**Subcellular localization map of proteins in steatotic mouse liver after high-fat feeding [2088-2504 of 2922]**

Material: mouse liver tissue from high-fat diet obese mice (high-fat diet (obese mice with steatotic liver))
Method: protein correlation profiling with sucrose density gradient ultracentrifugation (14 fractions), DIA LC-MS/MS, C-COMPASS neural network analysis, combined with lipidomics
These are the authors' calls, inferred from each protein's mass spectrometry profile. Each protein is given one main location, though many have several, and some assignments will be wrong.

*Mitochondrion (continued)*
gene_name	description	note
Uqcr11	Cytochrome b-c1 complex subunit 10	
Uqcrb	Cytochrome b-c1 complex subunit 7	
Uqcrc1	Cytochrome b-c1 complex subunit 1, mitochondrial	
Uqcrc2	Cytochrome b-c1 complex subunit 2, mitochondrial	
Uqcrfs1	Cytochrome b-c1 complex subunit Rieske, mitochondrial	
Uqcrh	Cytochrome b-c1 complex subunit 6, mitochondrial	
Uqcrq	Cytochrome b-c1 complex subunit 8	
Usp30	Ubiquitin carboxyl-terminal hydrolase 30	
Vars2	Valine--tRNA ligase, mitochondrial	
Vdac1	Non-selective voltage-gated ion channel VDAC1	
Vdac3	Non-selective voltage-gated ion channel VDAC3	
Vwa8	von Willebrand factor A domain-containing protein 8	
Wars2	Tryptophan--tRNA ligase, mitochondrial	
Yars2	Tyrosine--tRNA ligase, mitochondrial	
Yme1l1	ATP-dependent zinc metalloprotease YME1L1	
Ypel5	Protein yippee-like 5	annotated in UniProt as nucleus and cytoplasm
Znf706	Zinc finger protein 706	annotated in UniProt as cytoplasm and nucleus
mt-Co3	Cytochrome c oxidase subunit 3	
mt-Nd2	NADH-ubiquinone oxidoreductase chain 2	

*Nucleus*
gene	name	note
Aaas	Aladin	
Abcf1	ATP-binding cassette sub-family F member 1	
Acin1	Apoptotic chromatin condensation inducer in the nucleus	
Actl6a	Actin-like protein 6A	
Adap2	Arf-GAP with dual PH domain-containing protein 2	annotated in UniProt as cytoplasm and cell membrane
Afg2a	ATPase family gene 2 protein homolog A	
Ahctf1	Protein ELYS	
Ahdc1	Transcription factor Gibbin	
Akap8	A-kinase anchor protein 8	
Akap8l	A kinase (PRKA) anchor protein 8-like	
Alkbh5	RNA demethylase ALKBH5	
Alox5ap	Arachidonate 5-lipoxygenase-activating protein	
Alyref	THO complex subunit 4	
Anapc1	Anaphase-promoting complex subunit 1	
Ankrd17	Ankyrin repeat domain-containing protein 17	
Apex1	DNA repair nuclease/redox regulator APEX1	
Api5	Apoptosis inhibitor 5	
Aqr	RNA helicase aquarius	
Arap1	Arf-GAP with Rho-GAP domain, ANK repeat and PH domain-containing protein 1	annotated in UniProt as cytoplasm and Golgi
Arglu1	Arginine and glutamate-rich protein 1	
Arid5b	AT-rich interactive domain-containing protein 5B	
Bag5	BAG family molecular chaperone regulator 5	
Banf1	Barrier-to-autointegration factor	
Baz1b	Tyrosine-protein kinase BAZ1B	
Bclaf1	Bcl-2-associated transcription factor 1	
Bms1	BMS1 homolog, ribosome assembly protein (Yeast)	
Bop1	Ribosome biogenesis protein BOP1	
Brd4	Bromodomain containing 4	
Brd9	Bromodomain-containing protein 9	
Brix1	Ribosome biogenesis protein BRX1 homolog	
Bub3	Mitotic checkpoint protein BUB3	
Bysl	Bystin	
C8b	Complement component C8 beta chain	annotated in UniProt as secreted and target cell membrane
Ccar1	Cell division cycle and apoptosis regulator protein 1	annotated in UniProt as cytoplasm and perinuclear region
Ccar2	Cell cycle and apoptosis regulator protein 2	
Ccnl1	Cyclin-L1	
Ccnt1	Cyclin-T1	
Cdc40	Pre-mRNA-processing factor 17	
Cdc5l	Cell division cycle 5-like protein	
Cdc73	Parafibromin	
Cdk10	Cyclin-dependent kinase 10	annotated in UniProt as cytoplasm and cytoskeleton
Cdk7	Cyclin-dependent kinase 7	
Cdk9	Cyclin-dependent kinase 9	
Cdkn2aip	CDKN2A-interacting protein	
Cdo1	Cysteine dioxygenase type 1	
Cebpz	CCAAT/enhancer-binding protein zeta	
Celf1	CUGBP Elav-like family member 1	
Cenpv	Centromere protein V	
Champ1	Chromosome alignment-maintaining phosphoprotein 1	
Chil3	Chitinase-like protein 3	
Clk3	Dual specificity protein kinase CLK3	
Cmas	N-acylneuraminate cytidylyltransferase	
Cpsf1	Cleavage and polyadenylation specificity factor subunit 1	
Cpsf2	Cleavage and polyadenylation specificity factor subunit 2	
Cpsf3	Cleavage and polyadenylation specificity factor subunit 3	
Cpsf7	Cleavage and polyadenylation specificity factor subunit 7	
Creb1	Cyclic AMP-responsive element-binding protein 1	
Csnk1d	Casein kinase I isoform delta	
Cstf1	Cleavage stimulation factor subunit 1	
Cstf2	Cleavage stimulation factor subunit 2	
Cstf2t	Cleavage stimulation factor subunit 2 tau variant	
Cstf3	Cleavage stimulation factor subunit 3	
Ctbp1	C-terminal-binding protein 1	
Ctnnbl1	Beta-catenin-like protein 1	
Ctr9	RNA polymerase-associated protein CTR9 homolog	
Cxxc1	CXXC-type zinc finger protein 1	
Dcaf13	DDB1- and CUL4-associated factor 13	
Dcaf7	DDB1- and CUL4-associated factor 7	
Ddx10	Probable ATP-dependent RNA helicase DDX10	
Ddx17	RNA helicase	
Ddx18	ATP-dependent RNA helicase DDX18	
Ddx21	Nucleolar RNA helicase 2	
Ddx31	ATP-dependent DNA helicase DDX31	
Ddx39a	ATP-dependent RNA helicase DDX39A	
Ddx39b	Spliceosome RNA helicase Ddx39b	
Ddx3y	ATP-dependent RNA helicase DDX3Y	
Ddx41	Probable ATP-dependent RNA helicase DDX41	
Ddx46	Probable ATP-dependent RNA helicase DDX46	
Ddx49	Probable ATP-dependent RNA helicase DDX49	
Ddx5	Probable ATP-dependent RNA helicase DDX5	
Ddx50	ATP-dependent RNA helicase DDX50	
Ddx51	ATP-dependent RNA helicase DDX51	
Ddx52	Probable ATP-dependent RNA helicase DDX52	
Ddx56	Probable ATP-dependent RNA helicase DDX56	
Dgcr8	Microprocessor complex subunit DGCR8	
Dhx15	ATP-dependent RNA helicase DHX15	
Dhx9	ATP-dependent RNA helicase A	
Dido1	Death-inducer obliterator 1	
Dis3	Exosome complex exonuclease RRP44	
Dkc1	H/ACA ribonucleoprotein complex subunit DKC1	
Dnajc17	DnaJ homolog subfamily C member 17	
Dnajc8	DnaJ homolog subfamily C member 8	
Dnttip2	Deoxynucleotidyltransferase terminal-interacting protein 2	
Dpy30	Protein dpy-30 homolog	
Dtx3l	E3 ubiquitin-protein ligase DTX3L	
Dut	Deoxyuridine 5'-triphosphate nucleotidohydrolase	
Eefsec	Selenocysteine-specific elongation factor	
Eif2s3y	Eukaryotic translation initiation factor 2 subunit 3, Y-linked	
Eif4a3	Eukaryotic initiation factor 4A-III	
Elavl1	ELAV-like protein 1	
Ell	RNA polymerase II elongation factor ELL	
Eloa	Elongin-A	
Eny2	Transcription and mRNA export factor ENY2	
Ep400	E1A-binding protein p400	
Erh	Enhancer of rudimentary homolog	
Esf1	ESF1 homolog	
Esrra	Steroid hormone receptor ERR1	
Ewsr1	RNA-binding protein EWS	
Exosc1	Exosome complex component CSL4	
Exosc10	Exosome complex component 10	
Exosc5	Exosome complex component RRP46	
Exosc6	Exosome complex component MTR3	
Exosc7	Exosome complex exonuclease RRP42	
Exosc9	Exosome component 9	
Farsb	Phenylalanyl-tRNA synthetase, beta subunit	
Fau	Ubiquitin-like FUBI-ribosomal protein eS30 fusion protein	
Fbl	rRNA 2'-O-methyltransferase fibrillarin	
Fbxl4	F-box/LRR-repeat protein 4	
Fbxo38	F-box only protein 38	
Fbxw11	F-box/WD repeat-containing protein 11	
Fcsk	L-fucose kinase	
Foxk1	Forkhead box protein K1	
Frg1	Protein FRG1	
Fus	RNA-binding protein FUS	
Fyttd1	UAP56-interacting factor	
Fzr1	Fizzy-related protein homolog	
Gabpa	GA-binding protein alpha chain	
Galc	Galactocerebrosidase	annotated in UniProt as lysosome
Gatad2a	Transcriptional repressor p66 alpha	
Gle1	mRNA export factor GLE1	
Gm49416	Predicted gene, 49416	
Gnl2	Nucleolar GTP-binding protein 2	
Gnl3	Guanine nucleotide-binding protein-like 3	
Gnl3l	Guanine nucleotide-binding protein-like 3-like protein	
Gpkow	G-patch domain and KOW motifs-containing protein	
Grwd1	Glutamate-rich WD repeat-containing protein 1	
Gtf2e2	General transcription factor IIE subunit 2	
Gtf2f2	General transcription factor IIF subunit 2	
Gtf2i	General transcription factor II-I	
Gtf3c1	General transcription factor 3C polypeptide 1	
Gtf3c3	General transcription factor IIIC, polypeptide 3	
Gtf3c4	General transcription factor 3C polypeptide 4	
Gtf3c5	General transcription factor 3C polypeptide 5	
Gusb	Beta-glucuronidase	annotated in UniProt as lysosome and endoplasmic reticulum
H1-0	Histone H1.0	
H1-1	Histone H1.1	
H1-2	Histone H1.2	
H1-3	Histone H1.3	
H1-4	Histone H1.4	
H1-5	Histone H1.5	
H2ac20	Histone H2A type 2-C	
H2ax	Histone H2AX	
H2az1	Histone H2A.Z	
H2bc14	Histone H2B type 1-M	
H2bc7	Histone H2B type 1-F/J/L	
H3-5	Histone H3.3C	
H3c2	Histone H3.2	
H4c1	Histone H4	
Hcfc1	Host cell factor 1	
Hdac1	Histone deacetylase 1	
Hdac2	Histone deacetylase 2	
Hdgfl2	Hepatoma-derived growth factor-related protein 2	
Herpud1	Homocysteine-inducible, endoplasmic reticulum stress-inducible, ubiquitin-like domain member 1	
Hexim1	Protein HEXIM1	
Hltf	Helicase-like transcription factor	
Hmga1	High mobility group protein HMG-I/HMG-Y	
Hmgn5	High mobility group nucleosome-binding domain-containing protein 5	
Hnf1b	Hepatocyte nuclear factor 1-beta	
Hnf4a	Hepatocyte nuclear factor 4-alpha	
Hnrnpa0	Heterogeneous nuclear ribonucleoprotein A0	
Hnrnpa1	Heterogeneous nuclear ribonucleoprotein A1	
Hnrnpa2b1	Heterogeneous nuclear ribonucleoproteins A2/B1	
Hnrnpab	Heterogeneous nuclear ribonucleoprotein A/B	
Hnrnpd	Heterogeneous nuclear ribonucleoprotein D	
Hnrnpf	Heterogeneous nuclear ribonucleoprotein F	
Hnrnph1	Heterogeneous nuclear ribonucleoprotein H	
Hnrnph2	Heterogeneous nuclear ribonucleoprotein H2	
Hnrnpll	Heterogeneous nuclear ribonucleoprotein L-like	
Hnrnpm	Heterogeneous nuclear ribonucleoprotein M	
Hnrnpr	Heterogeneous nuclear ribonucleoprotein Q	
Hnrnpu	Heterogeneous nuclear ribonucleoprotein U	
Hnrnpul2	Heterogeneous nuclear ribonucleoprotein U-like protein 2	
Hp1bp3	Heterochromatin protein 1-binding protein 3	
Hrg	Histidine-rich glycoprotein	annotated in UniProt as secreted
Htatsf1	17S U2 SnRNP complex component HTATSF1	
Ice2	Little elongation complex subunit 2	
Ifi205a	Interferon-activable protein 205-A	
Igkv10-96	Immunoglobulin kappa variable 10-96	
Igkv6-17	Immunoglobulin kappa chain variable 6-17	
Igkv8-27	Immunoglobulin kappa chain variable 8-27	
Ik	Protein Red	
Ilf2	Interleukin enhancer-binding factor 2	
Ilkap	Integrin-linked kinase-associated serine/threonine phosphatase 2C	annotated in UniProt as cytoplasm
Inip	SOSS complex subunit C	
Ints11	Integrator complex subunit 11	
Ints12	Integrator complex subunit 12	
Ints15	Integrator complex subunit 15	
Ints2	Integrator complex subunit 2	
Ints3	Integrator complex subunit 3	
Ints4	Integrator complex subunit 4	
Ints6	Integrator complex subunit 6	
Ints7	Integrator complex subunit 7	
Ints9	Integrator complex subunit 9	
Kat5	Histone acetyltransferase KAT5	
Kat8	Histone acetyltransferase KAT8	
Keap1	Kelch-like ECH-associated protein 1	
Khdrbs1	KH domain-containing, RNA-binding, signal transduction-associated protein 1	
Kif27	Kinesin-like protein KIF27	annotated in UniProt as cytoplasm and cytoskeleton
Kng1	Kininogen-1	annotated in UniProt as secreted and extracellular space
Kpna1	Importin subunit alpha-5	
Kpna2	Importin subunit alpha-1	
Kpna3	Importin subunit alpha-4	
Kpna4	Karyopherin subunit alpha 4	
Kpnb1	Importin subunit beta-1	
Larp7	La-related protein 7	
Lbr	Delta(14)-sterol reductase LBR	
Lmna	Prelamin-A/C	
Lmnb1	Lamin-B1	
Lmnb2	Lamin-B2	
Lrch1	Leucine-rich repeat and calponin homology domain-containing protein 1	annotated in UniProt as cytoplasm
Lsm2	U6 snRNA-associated Sm-like protein LSm2	
Lsm6	U6 snRNA-associated Sm-like protein LSm6	
Lsm7	U6 snRNA-associated Sm-like protein LSm7	
Lsm8	U6 snRNA-associated Sm-like protein LSm8	
Luc7l	Putative RNA-binding protein Luc7-like 1	
Lyz2	Lysozyme C-2	annotated in UniProt as secreted
Macroh2a1	Core histone macro-H2A.1	
Mad1l1	Mitotic spindle assembly checkpoint protein MAD1	
Mad2l1	Mitotic spindle assembly checkpoint protein MAD2A	
Magoh	Protein mago nashi homolog	
Matr3	Matrin-3	
Mau2	MAU2 chromatid cohesion factor homolog	
Mbnl1	Muscleblind like splicing regulator 1	
Mcm3ap	Germinal-center associated nuclear protein	
Mecp2	Methyl-CpG-binding protein 2	
Med1	Mediator of RNA polymerase II transcription subunit 1	
Med25	Mediator of RNA polymerase II transcription subunit 25	
Med27	Mediator of RNA polymerase II transcription subunit 27	
Mepce	7SK snRNA methylphosphate capping enzyme	
Mgmt	Methylated-DNA--protein-cysteine methyltransferase	
Mlxipl	Carbohydrate-responsive element-binding protein	
Mmtag2	Multiple myeloma tumor-associated protein 2 homolog	
Mnat1	CDK-activating kinase assembly factor MAT1	
Mndal	Myeloid nuclear differentiation antigen like	
Mphosph6	M-phase phosphoprotein 6	
Mpo	Myeloperoxidase	annotated in UniProt as lysosome
Msh3	DNA mismatch repair protein	
Msh6	DNA mismatch repair protein Msh6	
Mta2	Metastasis-associated protein MTA2	
Mta3	Metastasis-associated protein MTA3	
Mtmr10	Myotubularin-related protein 10	
Mtrex	Exosome RNA helicase MTR4	
Mybbp1a	Myb-binding protein 1A	
Myef2	Myelin expression factor 2	
N4bp2l1	NEDD4-binding protein 2-like 1	
N4bp2l2	NEDD4-binding protein 2-like 2	
Nat10	RNA cytidine acetyltransferase	
Ncapg2	Condensin-2 complex subunit G2	
Ncbp1	Nuclear cap-binding protein subunit 1	
Ncbp3	Nuclear cap-binding protein subunit 3	
Nccrp1	F-box only protein 50	
Nckipsd	NCK-interacting protein with SH3 domain	
Ncl	Nucleolin	
Ncoa5	Nuclear receptor coactivator 5	
Ndc1	Nucleoporin NDC1	
Nelfa	Negative elongation factor A	
Nfic	Nuclear factor 1 C-type	
Ngp	Neutrophilic granule protein	annotated in UniProt as secreted and cytoplasmic granule
Nip7	60S ribosome subunit biogenesis protein NIP7 homolog	
Nipbl	Nipped-B-like protein	
Nmi	N-myc-interactor	
Noc4l	Nucleolar complex protein 4 homolog	
Nol11	Nucleolar protein 11	
Nol12	Nucleolar protein 12	
Nol6	Nucleolar protein 6	
Nono	Non-POU domain-containing octamer-binding protein	
Nop10	H/ACA ribonucleoprotein complex subunit 3	
Nop16	Nucleolar protein 16	
Nop56	Nucleolar protein 56	
Nop58	Nucleolar protein 58	
Npm1	Nucleophosmin	
Nr1h3	Oxysterols receptor LXR-alpha	
Nr1h4	Bile acid receptor	
Nr2f6	Nuclear receptor subfamily 2 group F member 6	
Nrif1	Neurotrophin receptor-interacting factor 1	
Nrm	Nurim	
Nsun5	28S rRNA (cytosine-C(5))-methyltransferase	
Ntmt1	N-terminal Xaa-Pro-Lys N-methyltransferase 1	
Ntpcr	Cancer-related nucleoside-triphosphatase homolog	
Nudt16l1	Tudor-interacting repair regulator protein	
Nudt21	Cleavage and polyadenylation specificity factor subunit 5	
Nup133	Nuclear pore complex protein Nup133	
Nup155	Nuclear pore complex protein Nup155	
Nup160	Nuclear pore complex protein Nup160	
Nup188	Nucleoporin NUP188	
Nup205	Nucleoporin 205	
Nup210	Nuclear pore membrane glycoprotein 210	
Nup214	Nuclear pore complex protein Nup214	
Nup43	Nucleoporin Nup43	
Nup54	Nuclear pore complex protein Nup54	
Nup58	Nucleoporin p58/p45	
Nup85	Nuclear pore complex protein Nup85	
Nup88	Nuclear pore complex protein Nup88	
Nup93	Nuclear pore complex protein Nup93	
Nup98	Nuclear pore complex protein Nup98-Nup96	
Nvl	Nuclear valosin-containing protein-like	
Nxf1	Nuclear RNA export factor 1	
Ogt	UDP-N-acetylglucosamine--peptide N-acetylglucosaminyltransferase 110 kDa subunit	
Onecut1	Hepatocyte nuclear factor 6	
Pak1ip1	p21-activated protein kinase-interacting protein 1	
Parn	Poly(A)-specific ribonuclease PARN	
Parp1	Poly [ADP-ribose] polymerase	
Parp12	Protein mono-ADP-ribosyltransferase PARP12	
Parp2	Poly [ADP-ribose] polymerase 2	
Parp9	Protein mono-ADP-ribosyltransferase PARP9	
Paxbp1	PAX3- and PAX7-binding protein 1	
Pcbp2	Poly(rC)-binding protein 2	
Pdcd11	Protein RRP5 homolog	
Pelp1	Proline-, glutamic acid- and leucine-rich protein 1	
Pes1	Pescadillo homolog	
Pf4	Platelet factor 4	annotated in UniProt as secreted
Pgm2l1	Glucose 1,6-bisphosphate synthase	annotated in UniProt as cytoplasm and cytosol
Phf1	PHD finger protein 1	
Phf5a	PHD finger-like domain-containing protein 5A	
Pld4	5'-3' exonuclease PLD4	
Pml	Protein PML	
Pnn	Pinin	
Poldip3	Polymerase delta-interacting protein 3	
Polr1a	DNA-directed RNA polymerase I subunit RPA1	
Polr2a	DNA-directed RNA polymerase II subunit RPB1	
Polr2b	DNA-directed RNA polymerase II subunit RPB2	
Polr2c	DNA-directed RNA polymerase II subunit RPB3	
Polr2g	DNA-directed RNA polymerase II subunit RPB7	
Polr2l	DNA-directed RNA polymerases I, II, and III subunit RPABC5	
Polr3b	DNA-directed RNA polymerase III subunit RPC2	
Pop1	Processing of 1, ribonuclease P/MRP family, (S. cerevisiae)	
Pop7	Ribonuclease P protein subunit p20	
Ppan	Suppressor of SWI4 1 homolog	
Ppie	Peptidyl-prolyl cis-trans isomerase E	
Ppil1	Peptidyl-prolyl cis-trans isomerase-like 1	
Ppil2	RING-type E3 ubiquitin-protein ligase PPIL2	
Ppp1ca	Serine/threonine-protein phosphatase PP1-alpha catalytic subunit	
Ppp1r10	Serine/threonine-protein phosphatase 1 regulatory subunit 10	
Ppwd1	Peptidylprolyl isomerase domain and WD repeat-containing protein 1	
Prcc	Papillary Renal Cell carcinoma (Translocation-associated)	
Prelp	Prolargin	annotated in UniProt as secreted and extracellular space
Prg2	Bone marrow proteoglycan	annotated in UniProt as secreted
Prkab1	5'-AMP-activated protein kinase subunit beta-1	
Prp4k	Serine/threonine-protein kinase PRP4 homolog	
Prpf19	Pre-mRNA-processing factor 19	
Prpf31	U4/U6 small nuclear ribonucleoprotein Prp31	
Prpf38a	Pre-mRNA-splicing factor 38A	
Prpf4	U4/U6 small nuclear ribonucleoprotein Prp4	
Prpf40a	Pre-mRNA-processing factor 40 homolog A	
Prpf6	Pre-mRNA-processing factor 6	
Prpf8	Pre-mRNA-processing-splicing factor 8	
Psip1	PC4 and SFRS1-interacting protein	
Pspc1	Paraspeckle component 1	
Ptbp1	Polypyrimidine tract-binding protein 1	
Ptbp2	Polypyrimidine tract-binding protein 2	
Pum3	Pumilio homolog 3	
Pwp2	Periodic tryptophan protein 2 homolog	
Q80WR5	UPF0688 protein C1orf174 homolog	
Qki	KH domain-containing RNA-binding protein QKI	
Rad21	Double-strand-break repair protein rad21 homolog	
Rae1	mRNA export factor	
Ranbp2	E3 SUMO-protein ligase RanBP2	
Rangap1	Ran GTPase-activating protein 1	
Raver1	Ribonucleoprotein PTB-binding 1	
Rbbp4	Histone-binding protein RBBP4	
Rbbp5	Retinoblastoma-binding protein 5	
Rbbp7	Histone-binding protein RBBP7	
Rbm10	RNA-binding protein 10	
Rbm14	RNA-binding protein 14	
Rbm15	RNA-binding protein 15	
Rbm19	Probable RNA-binding protein 19	
Rbm22	Pre-mRNA-splicing factor RBM22	
Rbm27	RNA-binding protein 27	
Rbm28	RNA-binding protein 28	
Rbm3	RNA-binding protein 3	
Rbm39	RNA-binding protein 39	
Rbmx	RNA-binding motif protein, X chromosome	
Rbpms	RNA-binding protein with multiple splicing	
Rbpms2	RNA-binding protein with multiple splicing 2	
Rcc1	Regulator of chromosome condensation	
Rcc2	Protein RCC2	
Rfc4	Replication factor C (activator 1) 4	
Rfc5	Replication factor C subunit 5	
Rheb	GTP-binding protein Rheb	annotated in UniProt as endomembrane system and lysosome
Rnf40	E3 ubiquitin-protein ligase BRE1B	
Rnpc3	RNA-binding region-containing protein 3	
Rpap3	RNA polymerase II-associated protein 3	
Rpf1	Ribosome production factor 1	
Rpl31	Large ribosomal subunit protein eL31	annotated in UniProt as cytoplasm
Rpl37	Large ribosomal subunit protein eL37	annotated in UniProt as cytoplasm
Rpp30	Ribonuclease P protein subunit p30	
Rprd1b	Regulation of nuclear pre-mRNA domain-containing protein 1B	
Rps20	Small ribosomal subunit protein uS10	annotated in UniProt as cytoplasm